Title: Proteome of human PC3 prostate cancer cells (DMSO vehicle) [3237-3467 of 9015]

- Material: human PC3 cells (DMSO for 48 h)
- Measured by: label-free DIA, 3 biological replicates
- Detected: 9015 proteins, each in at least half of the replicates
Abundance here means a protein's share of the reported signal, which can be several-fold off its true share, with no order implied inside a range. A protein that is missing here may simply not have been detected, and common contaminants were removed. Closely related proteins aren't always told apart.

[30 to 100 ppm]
- AAMP Angio-associated migratory cell protein
- AATF Protein AATF
- ABHD11 sn-1-specific diacylglycerol lipase ABHD11
- ABHD16A Phosphatidylserine lipase ABHD16A
- ABI2 Abl interactor 2
- ADAM10 Disintegrin and metalloproteinase domain-containing protein 10
- ADAM15 Disintegrin and metalloproteinase domain-containing protein 15
- ADAM17 Disintegrin and metalloproteinase domain-containing protein 17
- ALDH6A1 Methylmalonate-semialdehyde/malonate-semialdehyde dehydrogenase [acylating], mitochondrial
- ANK3 Ankyrin-3
- ANKFY1 Rabankyrin-5
- APLP2 Amyloid beta precursor like protein 2
- ARFGEF2 Brefeldin A-inhibited guanine nucleotide-exchange protein 2
- ARIH1 E3 ubiquitin-protein ligase ARIH1
- ARL2BP ADP-ribosylation factor-like protein 2-binding protein
- ARL6 ADP-ribosylation factor-like protein 6
- ARRB1 Beta-arrestin-1
- ARRB2 Beta-arrestin-2
- ASF1B Histone chaperone ASF1B
- ATG4A Cysteine protease ATG4A
- ATM Serine-protein kinase ATM
- ATP2C1 Calcium-transporting ATPase type 2C member 1
- AVL9 Late secretory pathway protein AVL9 homolog
- BABAM1 BRISC and BRCA1-A complex member 1
- BCL7B B-cell CLL/lymphoma 7 protein family member B
- BPTF Nucleosome-remodeling factor subunit BPTF
- BRAP BRCA1-associated protein
- BRCC3 Lys-63-specific deubiquitinase BRCC36
- BRD2 Bromodomain-containing protein 2
- C11orf98 Uncharacterized protein C11orf98
- C12orf57 Protein C10
- C19orf25 UPF0449 protein C19orf25
- CAPN7 Calpain-7
- CARMIL1 F-actin-uncapping protein LRRC16A
- CASP7 Caspase-7
- CCNY Cyclin-Y
- CD2BP2 CD2 antigen cytoplasmic tail-binding protein 2
- CD9 CD9 antigen
- CDC16 Cell division cycle protein 16 homolog
- CDC40 Pre-mRNA-processing factor 17
- CDK12 Cyclin-dependent kinase 12
- CENPB Major centromere autoantigen B
- CHEK2 Serine/threonine-protein kinase Chk2
- CHML Rab proteins geranylgeranyltransferase component A 2
- CHMP1A Charged multivesicular body protein 1a
- CISD1 CDGSH iron-sulfur domain-containing protein 1
- CKB Creatine kinase B-type
- CLGN Calmegin
- CMC2 COX assembly mitochondrial protein 2 homolog
- CNPY3 Protein canopy homolog 3
- CPT2 Carnitine O-palmitoyltransferase 2, mitochondrial
- CPVL Probable serine carboxypeptidase CPVL
- CRNKL1 Crooked neck-like protein 1
- CSMD2 CUB and sushi domain-containing protein 2
- CSNK1E Casein kinase I isoform epsilon
- CTDNEP1 CTD nuclear envelope phosphatase 1
- DAB2 Disabled homolog 2
- DAP Death-associated protein 1
- DLG1 Disks large homolog 1
- DNAAF2 Protein kintoun
- DNM3 Dynamin-3
- DNTTIP2 Deoxynucleotidyltransferase terminal-interacting protein 2
- DPF3 Zinc finger protein DPF3
- DUSP3 Dual specificity protein phosphatase 3
- DYNC2H1 Cytoplasmic dynein 2 heavy chain 1
- DYSF Dysferlin
- ECD Protein ecdysoneless homolog
- EDC3 Enhancer of mRNA-decapping protein 3
- EEA1 Early endosome antigen 1
- EED Polycomb protein EED
- EEPD1 Endonuclease/exonuclease/phosphatase family domain-containing protein 1
- EIF4B Eukaryotic translation initiation factor 4B
- EIF4E2 Eukaryotic translation initiation factor 4E type 2
- ELP4 Elongator complex protein 4
- ENDOG Endonuclease G, mitochondrial
- ERLEC1 Endoplasmic reticulum lectin 1
- FAF1 FAS-associated factor 1
- FAM114A1 Protein NOXP20
- FAM241B Protein FAM241B
- FHOD1 FH1/FH2 domain-containing protein 1
- FITM2 Acyl-coenzyme A diphosphatase FITM2
- FNDC3B Fibronectin type III domain-containing protein 3B
- GAK Cyclin-G-associated kinase
- GBF1 Golgi-specific brefeldin A-resistance guanine nucleotide exchange factor 1
- GNAI1 Guanine nucleotide-binding protein G(i) subunit alpha-1
- GOLGB1 Golgin subfamily B member 1
- GOLPH3 Golgi phosphoprotein 3
- GPATCH8 G patch domain-containing protein 8
- GPX4 Phospholipid hydroperoxide glutathione peroxidase GPX4
- GSKIP GSK3B-interacting protein
- GTPBP1 GTP-binding protein 1
- GXYLT1 Glucoside xylosyltransferase 1
- HELLS Lymphoid-specific helicase
- HEXIM2 Protein HEXIM2
- HID1 Protein HID1
- HLCS Biotin--protein ligase
- HMBS Porphobilinogen deaminase
- HMCES Abasic site processing protein HMCES
- HSF1 Heat shock factor protein 1
- IPO8 Importin-8
- IRAK1 Interleukin-1 receptor-associated kinase 1
- ISG20 Interferon-stimulated gene 20 kDa protein
- JUNB Transcription factor JunB
- KHDRBS3 KH domain-containing, RNA-binding, signal transduction-associated protein 3
- KLHDC4 Kelch domain-containing protein 4
- LACTB Serine beta-lactamase-like protein LACTB, mitochondrial
- LBR Delta(14)-sterol reductase LBR
- LPP Lipoma-preferred partner
- LUC7L Putative RNA-binding protein Luc7-like 1
- LYAR Cell growth-regulating nucleolar protein
- MACROD1 ADP-ribose glycohydrolase MACROD1
- MACROH2A2 Core histone macro-H2A.2
- MAGED2 Melanoma-associated antigen D2
- MAPK3 Mitogen-activated protein kinase 3
- MAPK9 Mitogen-activated protein kinase 9
- MAPKAPK2 MAP kinase-activated protein kinase 2
- MARK2 Serine/threonine-protein kinase MARK2
- MCRIP1 Mapk-regulated corepressor-interacting protein 1
- MED20 Mediator of RNA polymerase II transcription subunit 20
- METTL3 N(6)-adenosine-methyltransferase catalytic subunit METTL3
- MGAT1 Alpha-1,3-mannosyl-glycoprotein 2-beta-N-acetylglucosaminyltransferase
- MINDY3 Ubiquitin carboxyl-terminal hydrolase MINDY-3
- MISP Mitotic interactor and substrate of PLK1
- MKRN2 E3 ubiquitin-protein ligase makorin-2
- MLH1 DNA mismatch repair protein Mlh1
- MOB4 MOB-like protein phocein
- MPC2 Mitochondrial pyruvate carrier 2
- MRPL2 Large ribosomal subunit protein uL2m
- MRPL20 Large ribosomal subunit protein bL20m
- MRPS25 Small ribosomal subunit protein mS25
- MSMO1 Methylsterol monooxygenase 1
- MTCH1 Mitochondrial carrier homolog 1
- MTIF2 Translation initiation factor IF-2, mitochondrial
- MYL6B Myosin light chain 6B
- NAA35 N-alpha-acetyltransferase 35, NatC auxiliary subunit
- NBAS NBAS subunit of NRZ tethering complex
- NBN Nibrin
- NCAPD3 Condensin-2 complex subunit D3
- NCAPG2 Condensin-2 complex subunit G2
- NDUFA12 NADH dehydrogenase [ubiquinone] 1 alpha subcomplex subunit 12
- NECAP2 Adaptin ear-binding coat-associated protein 2
- NIPBL Nipped-B-like protein
- NOL7 U3 small nucleolar RNA-associated protein NOL7
- NT5C3A Cytosolic 5'-nucleotidase 3A
- NUDT19 Acyl-coenzyme A diphosphatase NUDT19
- NUP58 Nucleoporin p58/p45
- NXN Nucleoredoxin
- OGFOD1 Prolyl 3-hydroxylase OGFOD1
- ORC4 Origin recognition complex subunit 4
- OSBPL3 Oxysterol-binding protein-related protein 3
- OXSM 3-oxoacyl-[acyl-carrier-protein] synthase, mitochondrial
- P4HA2 Prolyl 4-hydroxylase subunit alpha-2
- PALM2AKAP2 PALM2-AKAP2 fusion protein
- PAPSS2 Bifunctional 3'-phosphoadenosine 5'-phosphosulfate synthase 2
- PARS2 Probable proline--tRNA ligase, mitochondrial
- PDCD2 Programmed cell death protein 2
- PHIP PH-interacting protein
- PHKB Phosphorylase b kinase regulatory subunit beta
- PHYKPL 5-phosphohydroxy-L-lysine phospho-lyase
- PNPO Pyridoxine-5'-phosphate oxidase
- POLR2G DNA-directed RNA polymerase II subunit RPB7
- POLRMT DNA-directed RNA polymerase, mitochondrial
- PPFIBP1 Liprin-beta-1
- PPIG Peptidyl-prolyl cis-trans isomerase G
- PPP1R2 Protein phosphatase inhibitor 2
- PPP1R8 Nuclear inhibitor of protein phosphatase 1
- PPT2 Lysosomal thioesterase PPT2
- PTDSS2 Phosphatidylserine synthase 2
- PTGR3 Prostaglandin reductase 3
- PURA Transcriptional activator protein Pur-alpha
- PUS1 Pseudouridylate synthase 1 homolog
- QPCTL Glutaminyl-peptide cyclotransferase-like protein
- RAB4A Ras-related protein Rab-4A
- RBM15 RNA-binding protein 15
- RBM34 RNA-binding protein 34
- RCN3 Reticulocalbin-3
- RELCH RAB11-binding protein RELCH
- REXO4 RNA exonuclease 4
- RHOG Rho-related GTP-binding protein RhoG
- RMC1 Regulator of MON1-CCZ1 complex
- RNF113A E3 ubiquitin-protein ligase RNF113A
- RPS6KB2 Ribosomal protein S6 kinase beta-2
- SCRN3 Secernin-3
- SERPINB8 Serpin B8
- SETDB1 Histone-lysine N-methyltransferase SETDB1
- SF3A2 Splicing factor 3A subunit 2
- SLC12A4 Solute carrier family 12 member 4
- SLC4A2 Anion exchange protein 2
- SLTM SAFB-like transcription modulator
- SMIM12 Small integral membrane protein 12
- SMTN Smoothelin
- SNAPIN SNARE-associated protein Snapin
- SNX12 Sorting nexin-12
- SPAG5 Sperm-associated antigen 5
- SPATS2L SPATS2-like protein
- SRA1 Steroid receptor RNA activator 1
- STMN2 Stathmin-2
- STXBP5 Syntaxin-binding protein 5
- SYNPO Synaptopodin
- TBC1D17 TBC1 domain family member 17
- TBC1D24 TBC1 domain family member 24
- TIMM8B Mitochondrial import inner membrane translocase subunit Tim8 B
- TMED1 Transmembrane emp24 domain-containing protein 1
- TRIM27 Zinc finger protein RFP
- TRIM33 E3 ubiquitin-protein ligase TRIM33
- TSPYL1 Testis-specific Y-encoded-like protein 1
- TTI1 TELO2-interacting protein 1 homolog
- TUSC2 Tumor suppressor candidate 2
- UBE3A Ubiquitin-protein ligase E3A
- UBP1 Upstream-binding protein 1
- UBQLN4 Ubiquilin-4
- UEVLD Ubiquitin-conjugating enzyme E2 variant 3
- UNC93B1 Protein unc-93 homolog B1
- VARS2 Valine--tRNA ligase, mitochondrial
- VPS11 Vacuolar protein sorting-associated protein 11 homolog
- VPS13C Intermembrane lipid transfer protein VPS13C
- WAPL Wings apart-like protein homolog
- WDR33 pre-mRNA 3' end processing protein WDR33
- WNK1 Serine/threonine-protein kinase WNK1
- XRN1 5'-3' exoribonuclease 1
- XYLB Xylulose kinase
- YBX3 Y-box-binding protein 3
- YEATS2 YEATS domain-containing protein 2
- YTHDF1 YTH domain-containing family protein 1
- ZC3HC1 Zinc finger C3HC-type protein 1
- ZCRB1 Zinc finger CCHC-type and RNA-binding motif-containing protein 1
- ZDHHC5 Palmitoyltransferase ZDHHC5
- ZNF428 Zinc finger protein 428
- ZNF503 Zinc finger protein 503
- ZNF622 Cytoplasmic 60S subunit biogenesis factor ZNF622
- ZWINT Outer kinetochore KNL1 complex subunit ZWINT